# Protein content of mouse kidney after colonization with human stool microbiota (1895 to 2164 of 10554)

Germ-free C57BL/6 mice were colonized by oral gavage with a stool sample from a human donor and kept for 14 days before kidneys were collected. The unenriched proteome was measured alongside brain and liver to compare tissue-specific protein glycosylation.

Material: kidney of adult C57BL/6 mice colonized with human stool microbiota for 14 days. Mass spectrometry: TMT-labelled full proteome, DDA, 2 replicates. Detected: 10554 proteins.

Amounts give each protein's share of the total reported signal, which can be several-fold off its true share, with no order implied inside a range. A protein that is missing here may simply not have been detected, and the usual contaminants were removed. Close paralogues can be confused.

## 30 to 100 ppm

| symbol | accession | protein |
| --- | --- | --- |
| Abhd16a | Q9Z1Q2 | Phosphatidylserine lipase ABHD16A |
| Abr | Q5SSL4 | Active breakpoint cluster region-related protein |
| Acbd3 | Q8BMP6 | Golgi resident protein GCP60 |
| Actc1 | P68033 | Actin, alpha cardiac muscle 1 |
| Actl6a | Q9Z2N8 | Actin-like protein 6A |
| Afg1l | Q3V384 | AFG1-like ATPase |
| Aftph | Q80WT5 | Aftiphilin |
| Ago2 | Q8CJG0 | Protein argonaute-2 |
| Aimp1 | P31230 | Aminoacyl tRNA synthase complex-interacting multifunctional protein 1 |
| Akr1c19 | G3X9Y6 | Aldo-keto reductase family 1, member C19 |
| Alcam | Q61490 | CD166 antigen |
| Aldh16a1 | Q571I9 | Aldehyde dehydrogenase family 16 member A1 |
| Ampd2 | Q9DBT5 | AMP deaminase 2 |
| Ap3b2 | Q9JME5 | AP-3 complex subunit beta-2 |
| Apoo | Q9DCZ4 | MICOS complex subunit Mic26 |
| App | P12023 | Amyloid-beta precursor protein |
| Arf4 | P61750 | ADP-ribosylation factor 4 |
| Arfgap3 | Q9D8S3 | ADP-ribosylation factor GTPase-activating protein 3 |
| Arglu1 | Q3UL36 | Arginine and glutamate-rich protein 1 |
| Arhgap32 | Q811P8 | Rho GTPase-activating protein 32 |
| Arhgef16 | Q3U5C8 | Rho guanine nucleotide exchange factor 16 |
| Arhgef2 | Q60875 | Rho guanine nucleotide exchange factor 2 |
| Armc8 | Q9DBR3 | Armadillo repeat-containing protein 8 |
| Arpc3 | Q9JM76 | Actin-related protein 2/3 complex subunit 3 |
| Asap1 | Q9QWY8 | Arf-GAP with SH3 domain, ANK repeat and PH domain-containing protein 1 |
| Atp6v1g3 | Q8BMC1 | V-type proton ATPase subunit G 3 |
| Atpaf1 | Q811I0 | ATP synthase mitochondrial F1 complex assembly factor 1 |
| B2m | P01887 | Beta-2-microglobulin |
| Bcap29 | Q61334 | B-cell receptor-associated protein 29 |
| Bcat1 | P24288 | Branched-chain-amino-acid aminotransferase, cytosolic |
| Bckdk | O55028 | Branched-chain alpha-ketoacid dehydrogenase kinase |
| Bltp3b | A2RSJ4 | Bridge-like lipid transfer protein family member 3B |
| C2cd2l | Q80X80 | Phospholipid transfer protein C2CD2L |
| C8b | Q8BH35 | Complement component C8 beta chain |
| Calml4 | Q91WQ9 | Calmodulin-like protein 4 |
| Calu | O35887 | Calumenin |
| Carmil1 | Q6EDY6 | F-actin-uncapping protein LRRC16A |
| Casp8 | O89110 | Caspase-8 |
| Cdc5l | Q6A068 | Cell division cycle 5-like protein |
| Cep170 | Q6A065 | Centrosomal protein of 170 kDa |
| Cep170b | Q80U49 | Centrosomal protein of 170 kDa protein B |
| Cert1 | Q9EQG9 | Ceramide transfer protein |
| Chmp1a | Q921W0 | Charged multivesicular body protein 1a |
| Chmp2a | Q9DB34 | Charged multivesicular body protein 2a |
| Cit | P49025 | Citron Rho-interacting kinase |
| Clcn5 | Q9WVD4 | H(+)/Cl(-) exchange transporter 5 |
| Clic5 | Q8BXK9 | Chloride intracellular channel protein 5 |
| Clpb | Q60649 | Mitochondrial disaggregase |
| Cmpk2 | Q3U5Q7 | UMP-CMP kinase 2, mitochondrial |
| Col18a1 | P39061 | Collagen alpha-1(XVIII) chain |
| Col4a2 | P08122 | Collagen alpha-2(IV) chain |
| Cpsf1 | Q9EPU4 | Cleavage and polyadenylation specificity factor subunit 1 |
| Csnk2a1 | Q60737 | Casein kinase II subunit alpha |
| Ctsa | P16675 | Lysosomal protective protein |
| Ctsd | P18242 | Cathepsin D |
| Dap | Q91XC8 | Death-associated protein 1 |
| Dap3 | Q9ER88 | Small ribosomal subunit protein mS29 |
| Ddah2 | Q99LD8 | Putative hydrolase DDAH2 |
| Ddx23 | D3Z0M9 | RNA helicase |
| Dhdh | Q9DBB8 | Trans-1,2-dihydrobenzene-1,2-diol dehydrogenase |
| Dhodh | O35435 | Dihydroorotate dehydrogenase (quinone), mitochondrial |
| Dnaja3 | Q99M87 | DnaJ homolog subfamily A member 3, mitochondrial |
| Dnajb1 | Q9QYJ3 | DnaJ homolog subfamily B member 1 |
| Drg2 | Q9QXB9 | Developmentally-regulated GTP-binding protein 2 |
| Dync2h1 | Q45VK7 | Cytoplasmic dynein 2 heavy chain 1 |
| Eif1ax | Q8BMJ3 | Eukaryotic translation initiation factor 1A, X-chromosomal |
| Eif3d | O70194 | Eukaryotic translation initiation factor 3 subunit D |
| Eif3e | P60229 | Eukaryotic translation initiation factor 3 subunit E |
| Eml2 | Q7TNG5 | Echinoderm microtubule-associated protein-like 2 |
| Enpp3 | Q6DYE8 | Ectonucleotide pyrophosphatase/phosphodiesterase family member 3 |
| Epn1 | Q80VP1 | Epsin-1 |
| Erap1 | Q9EQH2 | Endoplasmic reticulum aminopeptidase 1 |
| Erc2 | Q6PH08 | ERC protein 2 |
| Erp29 | P57759 | Endoplasmic reticulum resident protein 29 |
| Esyt2 | Q3TZZ7 | Extended synaptotagmin-2 |
| Etfrf1 | Q91V16 | Electron transfer flavoprotein regulatory factor 1 |
| Exoc1 | Q8R3S6 | Exocyst complex component 1 |
| Exoc3 | Q6KAR6 | Exocyst complex component 3 |
| Fam136a | Q9CR98 | Protein FAM136A |
| Fam210a | Q8BGY7 | Protein FAM210A |
| Far1 | Q922J9 | Fatty acyl-CoA reductase 1 |
| Fbn1 | Q61554 | Fibrillin-1 |
| Fbxo22 | Q78JE5 | F-box only protein 22 |
| Fmnl1 | Q9JL26 | Formin-like protein 1 |
| Galk2 | Q68FH4 | N-acetylgalactosamine kinase |
| Get3 | O54984 | ATPase GET3 |
| Ggct | Q9D7X8 | Gamma-glutamylcyclotransferase |
| Gigyf2 | Q6Y7W8 | GRB10-interacting GYF protein 2 |
| Gm11992 | Q5SS90 | Uncharacterized protein C7orf57 homolog |
| Gm4952 | Q5FW57 | Glycine N-acyltransferase-like protein |
| Gmfb | Q9CQI3 | Glia maturation factor beta |
| Gmppb | Q8BTZ7 | Mannose-1-phosphate guanylyltransferase catalytic subunit beta |
| Gnaq | P21279 | Guanine nucleotide-binding protein G(q) subunit alpha |
| Gorasp2 | Q99JX3 | Golgi reassembly-stacking protein 2 |
| Gpc4 | P51655 | Glypican-4 |
| Grb2 | Q60631 | Growth factor receptor-bound protein 2 |
| Hacd2 | Q9D3B1 | Very-long-chain (3R)-3-hydroxyacyl-CoA dehydratase 2 |
| Hdhd5 | Q91WM2 | Haloacid dehalogenase-like hydrolase domain-containing 5 |
| Hectd4 | E9Q2E4 | HECT domain E3 ubiquitin protein ligase 4 |
| Hprt1 | P00493 | Hypoxanthine-guanine phosphoribosyltransferase |
| Hsd3b3 | P26150 | 3 beta-hydroxysteroid dehydrogenase/Delta 5-->4-isomerase type 3 |
| Idi1 | P58044 | Isopentenyl-diphosphate Delta-isomerase 1 |
| Ilvbl | Q8BU33 | 2-hydroxyacyl-CoA lyase 2 |
| Iqsec2 | Q5DU25 | IQ motif and SEC7 domain-containing protein 2 |
| Irf3 | P70671 | Interferon regulatory factor 3 |
| Iscu | Q9D7P6 | Iron-sulfur cluster assembly enzyme ISCU |
| Isyna1 | Q9JHU9 | Inositol-3-phosphate synthase 1 |
| Itih1 | Q61702 | Inter-alpha-trypsin inhibitor heavy chain H1 |
| Kidins220 | E9Q9B7 | Kinase D-interacting substrate 220 |
| Klkb1 | P26262 | Plasma kallikrein |
| Kpna3 | O35344 | Importin subunit alpha-4 |
| L1cam | P11627 | Neural cell adhesion molecule L1 |
| Limch1 | Q3UH68 | LIM and calponin homology domains-containing protein 1 |
| Lipe | P54310 | Hormone-sensitive lipase |
| Lnpep | Q8C129 | Leucyl-cystinyl aminopeptidase |
| Lpp | Q8BFW7 | Lipoma-preferred partner homolog |
| Man2b1 | O09159 | Lysosomal alpha-mannosidase |
| Manba | Q8K2I4 | Beta-mannosidase |
| Map2k2 | Q63932 | Dual specificity mitogen-activated protein kinase kinase 2 |
| Mark2 | Q05512 | Serine/threonine-protein kinase MARK2 |
| Mfn2 | Q80U63 | Mitofusin-2 |
| Mical3 | Q8CJ19 | [F-actin]-monooxygenase MICAL3 |
| Mix23 | Q8R3Q6 | Protein MIX23 |
| Mlycd | Q99J39 | Malonyl-CoA decarboxylase, mitochondrial |
| Mogs | Q80UM7 | Mannosyl-oligosaccharide glucosidase |
| Mov10 | P23249 | Putative helicase MOV-10 |
| Mrpl1 | Q99N96 | Large ribosomal subunit protein uL1m |
| Mrpl24 | Q9CQ06 | Large ribosomal subunit protein uL24m |
| Mrpl28 | Q9D1B9 | Large ribosomal subunit protein bL28m |
| Mrps15 | Q9DC71 | Small ribosomal subunit protein uS15m |
| Mrps34 | Q9JIK9 | Small ribosomal subunit protein mS34 |
| Mrps35 | Q8BJZ4 | Small ribosomal subunit protein mS35 |
| Mt-Cyb | P00158 | Cytochrome b |
| Mycbp | Q9EQS3 | c-Myc-binding protein |
| Mycbp2 | Q7TPH6 | E3 ubiquitin-protein ligase MYCBP2 |
| Myo7a | P97479 | Unconventional myosin-VIIa |
| Naa25 | Q8BWZ3 | N-alpha-acetyltransferase 25, NatB auxiliary subunit |
| Napg | Q9CWZ7 | Gamma-soluble NSF attachment protein |
| Napsa | O09043 | Napsin-A |
| Nasp | Q99MD9 | Nuclear autoantigenic sperm protein |
| Ndufv3 | Q8BK30 | NADH dehydrogenase [ubiquinone] flavoprotein 3, mitochondrial |
| Necap1 | Q9CR95 | Adaptin ear-binding coat-associated protein 1 |
| Nes | Q6P5H2 | Nestin |
| Niban2 | Q8R1F1 | Protein Niban 2 |
| Nolc1 | E9Q5C9 | Nucleolar and coiled-body phosphoprotein 1 |
| Npc2 | Q9Z0J0 | NPC intracellular cholesterol transporter 2 |
| Npepl1 | Q6NSR8 | Probable aminopeptidase NPEPL1 |
| Nub1 | P54729 | NEDD8 ultimate buster 1 |
| Nufip2 | Q5F2E7 | FMR1-interacting protein NUFIP2 |
| Nup133 | Q8R0G9 | Nuclear pore complex protein Nup133 |
| Nup155 | Q99P88 | Nuclear pore complex protein Nup155 |
| Nup205 | A0A0J9YUD5 | Nucleoporin 205 |
| Nup98 | Q6PFD9 | Nuclear pore complex protein Nup98-Nup96 |
| Odr4 | Q4PJX1 | Protein odr-4 homolog |
| Pacsin3 | Q99JB8 | Protein kinase C and casein kinase II substrate protein 3 |
| Pafah1b2 | Q61206 | Platelet-activating factor acetylhydrolase IB subunit alpha2 |
| Pak1 | O88643 | Serine/threonine-protein kinase PAK 1 |
| Pank1 | Q8K4K6 | Pantothenate kinase 1 |
| Pawr | Q925B0 | PRKC apoptosis WT1 regulator protein |
| Pcm1 | Q9R0L6 | Pericentriolar material 1 protein |
| Pcyt1a | P49586 | Choline-phosphate cytidylyltransferase A |
| Pds5a | Q6A026 | Sister chromatid cohesion protein PDS5 homolog A |
| Pdzd8 | B9EJ80 | PDZ domain-containing protein 8 |
| Phactr4 | Q501J7 | Phosphatase and actin regulator 4 |
| Phpt1 | Q9DAK9 | 14 kDa phosphohistidine phosphatase |
| Pip4k2a | O70172 | Phosphatidylinositol 5-phosphate 4-kinase type-2 alpha |
| Pkp4 | Q68FH0 | Plakophilin-4 |
| Plin3 | Q9DBG5 | Perilipin-3 |
| Pnpo | Q91XF0 | Pyridoxine-5'-phosphate oxidase |
| Polr2b | Q8CFI7 | DNA-directed RNA polymerase II subunit RPB2 |
| Ppfia3 | P60469 | Liprin-alpha-3 |
| Ppm1b | P36993 | Protein phosphatase 1B |
| Ppme1 | Q8BVQ5 | Protein phosphatase methylesterase 1 |
| Ppp2r2a | Q6P1F6 | Serine/threonine-protein phosphatase 2A 55 kDa regulatory subunit B alpha isoform |
| Ppp5c | Q60676 | Serine/threonine-protein phosphatase 5 |
| Ppp6r3 | Q922D4 | Serine/threonine-protein phosphatase 6 regulatory subunit 3 |
| Prpf40a | Q9R1C7 | Pre-mRNA-processing factor 40 homolog A |
| Prpf6 | Q91YR7 | Pre-mRNA-processing factor 6 |
| Prpsap1 | Q9D0M1 | Phosphoribosyl pyrophosphate synthase-associated protein 1 |
| Psmb2 | Q9R1P3 | Proteasome subunit beta type-2 |
| Psmb5 | O55234 | Proteasome subunit beta type-5 |
| Pspc1 | Q8R326 | Paraspeckle component 1 |
| Ptprk | P35822 | Receptor-type tyrosine-protein phosphatase kappa |
| Rabggta | Q9JHK4 | Geranylgeranyl transferase type-2 subunit alpha |
| Ralgapa1 | Q6GYP7 | Ral GTPase-activating protein subunit alpha-1 |
| Ralgapb | Q8BQZ4 | Ral GTPase-activating protein subunit beta |
| Rangap1 | P46061 | Ran GTPase-activating protein 1 |
| Rap1a | P62835 | Ras-related protein Rap-1A |
| Rbbp6 | P97868 | E3 ubiquitin-protein ligase RBBP6 |
| Rbbp9 | O88851 | Serine hydrolase RBBP9 |
| Rbm25 | B2RY56 | RNA-binding protein 25 |
| Rbm26 | Q6NZN0 | RNA-binding protein 26 |
| Rbm39 | Q8VH51 | RNA-binding protein 39 |
| Rbp4 | Q00724 | Retinol-binding protein 4 |
| Relch | Q148V7 | RAB11-binding protein RELCH |
| Reps1 | O54916 | RalBP1-associated Eps domain-containing protein 1 |
| Rufy1 | Q8BIJ7 | RUN and FYVE domain-containing protein 1 |
| Sae1 | Q9R1T2 | SUMO-activating enzyme subunit 1 |
| Safb2 | Q80YR5 | Scaffold attachment factor B2 |
| Sarnp | Q9D1J3 | SAP domain-containing ribonucleoprotein |
| Sart3 | Q9JLI8 | Spliceosome associated factor 3, U4/U6 recycling protein |
| Scn2a | B1AWN6 | Sodium channel protein type 2 subunit alpha |
| Scrn3 | Q3TMH2 | Secernin-3 |
| Sdhc | Q9CZB0 | Succinate dehydrogenase cytochrome b560 subunit, mitochondrial |
| Sdr39u1 | Q5M8N4 | Epimerase family protein SDR39U1 |
| Sec23b | Q9D662 | Protein transport protein Sec23B |
| Sec24d | Q6NXL1 | Sec24-related gene family, member D (S. cerevisiae) |
| Sec61a1 | P61620 | Protein transport protein Sec61 subunit alpha isoform 1 |
| Septin4 | P28661 | Septin-4 |
| Setd3 | Q91WC0 | Actin-histidine N-methyltransferase |
| Shank2 | Q80Z38 | SH3 and multiple ankyrin repeat domains protein 2 |
| Shtn1 | Q8K2Q9 | Shootin-1 |
| Skic3 | F8VPK0 | Superkiller complex protein 3 |
| Skp1 | Q9WTX5 | S-phase kinase-associated protein 1 |
| Slc16a7 | O70451 | Monocarboxylate transporter 2 |
| Slc25a16 | Q8C0K5 | Solute carrier family 25 member 16 |
| Slc39a7 | Q31125 | Zinc transporter SLC39A7 |
| Slc43a2 | Q8CGA3 | Large neutral amino acids transporter small subunit 4 |
| Slc4a10 | Q5DTL9 | Sodium-driven chloride bicarbonate exchanger |
| Smarca2 | Q6DIC0 | SWI/SNF-related matrix-associated actin-dependent regulator of chromatin subfamily A member 2 |
| Smpdl3a | P70158 | Cyclic GMP-AMP phosphodiesterase SMPDL3A |
| Snrpb | P27048 | Small nuclear ribonucleoprotein-associated protein B |
| Snrpb2 | Q9CQI7 | U2 small nuclear ribonucleoprotein B'' |
| Spcs2 | Q9CYN2 | Signal peptidase complex subunit 2 |
| Specc1 | Q5SXY1 | Cytospin-B |
| Srsf3 | P84104 | Serine/arginine-rich splicing factor 3 |
| Srsf6 | Q3TWW8 | Serine/arginine-rich splicing factor 6 |
| Svil | Q8K4L3 | Supervillin |
| Taf15 | Q8BQ46 | TAF15 RNA polymerase II, TATA box binding protein (TBP)-associated factor |
| Taok1 | Q5F2E8 | Serine/threonine-protein kinase TAO1 |
| Tax1bp1 | Q3UKC1 | Tax1-binding protein 1 homolog |
| Tbcb | Q9D1E6 | Tubulin-folding cofactor B |
| Tbcd | Q8BYA0 | Tubulin-specific chaperone D |
| Tcerg1 | Q8CGF7 | Transcription elongation regulator 1 |
| Tgfbi | P82198 | Transforming growth factor-beta-induced protein ig-h3 |
| Thoc2 | B1AZI6 | THO complex subunit 2 |
| Timm9 | Q9WV98 | Mitochondrial import inner membrane translocase subunit Tim9 |
| Tinagl1 | Q99JR5 | Tubulointerstitial nephritis antigen-like |
| Tmed7 | D3YZZ5 | Transmembrane p24-trafficking protein 7 |
| Tmf1 | B9EKI3 | TATA element modulatory factor |
| Tmigd1 | Q9D7L8 | Transmembrane and immunoglobulin domain-containing protein 1 |
| Tmlhe | Q91ZE0 | Trimethyllysine dioxygenase, mitochondrial |
| Tnc | Q80YX1 | Tenascin |
| Tomm5 | B1AXP6 | Mitochondrial import receptor subunit TOM5 homolog |
| Trappc3 | O55013 | Trafficking protein particle complex subunit 3 |
| Trappc6b | Q9D289 | Trafficking protein particle complex subunit 6B |
| Trio | Q0KL02 | Triple functional domain protein |
| Ttc39c | Q8VE09 | Tetratricopeptide repeat protein 39C |
| Txndc5 | Q91W90 | Thioredoxin domain-containing protein 5 |
| U2surp | Q6NV83 | U2 snRNP-associated SURP motif-containing protein |
| Uap1 | Q91YN5 | UDP-N-acetylhexosamine pyrophosphorylase |
| Uba6 | Q8C7R4 | Ubiquitin-like modifier-activating enzyme 6 |
| Ube2o | Q6ZPJ3 | (E3-independent) E2 ubiquitin-conjugating enzyme UBE2O |
| Ube4a | E9Q735 | Ubiquitin conjugation factor E4 A |
| Ubfd1 | Q78JW9 | Ubiquitin domain-containing protein UBFD1 |
| Ubxn4 | Q8VCH8 | UBX domain-containing protein 4 |
| Ucp1 | P12242 | Mitochondrial brown fat uncoupling protein 1 |
| Ufsp2 | Q99K23 | Ufm1-specific protease 2 |
| Usp15 | Q8R5H1 | Ubiquitin carboxyl-terminal hydrolase 15 |
| Vasp | P70460 | Vasodilator-stimulated phosphoprotein |
| Vcpip1 | Q8CDG3 | Deubiquitinating protein VCPIP1 |
| Vps18 | Q8R307 | Vacuolar protein sorting-associated protein 18 homolog |
| Vps26a | P40336 | Vacuolar protein sorting-associated protein 26A |
| Vps29 | Q9QZ88 | Vacuolar protein sorting-associated protein 29 |
| Vps36 | Q91XD6 | Vacuolar protein-sorting-associated protein 36 |
| Vps4b | P46467 | Vacuolar protein sorting-associated protein 4B |
| Washc4 | Q3UMB9 | WASH complex subunit 4 |
| Wnk1 | P83741 | Serine/threonine-protein kinase WNK1 |
| Xrcc6 | P23475 | X-ray repair cross-complementing protein 6 |
| Ythdf3 | Q8BYK6 | YTH domain-containing family protein 3 |